Ankyrin repeat and SOCS box protein 15 (ASB15), Homo sapiens

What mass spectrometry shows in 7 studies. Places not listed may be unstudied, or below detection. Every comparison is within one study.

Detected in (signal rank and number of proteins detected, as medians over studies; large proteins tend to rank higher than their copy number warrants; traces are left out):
* colon goblet cells: no. 980 of 6800 (1 study)
* pancreas: no. 3000 of 6200 (1 study)
* transplanted colon organoids: no. 2600 of 4700 (1 study)
* colon organoids: no. 3800 of 7500 (1 study)
* soleus muscle: no. 3700 of 5800 (1 study)
* K562 cells: no. 4200 of 6200 (1 study)
* MCF7 cells: no. 5200 of 7800 (1 study)

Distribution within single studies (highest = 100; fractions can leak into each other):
* SK-MEL-1 cells 100, SH-4 cells 19, SK-MEL-3 cells 17, G-361 cells 15, down to A375 cells 2
* fractions of neural stem cells: nucleus 100, whole 51, cytosol 39

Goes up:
* differentiated epithelial cells of human colon organoids grown in vitro vs stem cells of human colon organoids grown in vitro; differentiated cells vs stem cells: 3-fold (n=3)
* goblet cells of human colon organoids grown in vitro vs stem cells of human colon organoids grown in vitro; goblet cells vs stem cells: 1.7-fold (n=3)

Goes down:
* vastus lateralis skeletal muscle of adult men; long-term endurance training vs untrained, in men: 1.5-fold (n=9)

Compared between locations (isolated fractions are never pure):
* human neural stem cells; nucleus vs whole cell input: 2-fold higher (n=4)
* human neural stem cells; nucleus vs cytosol: 2.5-fold higher (n=4)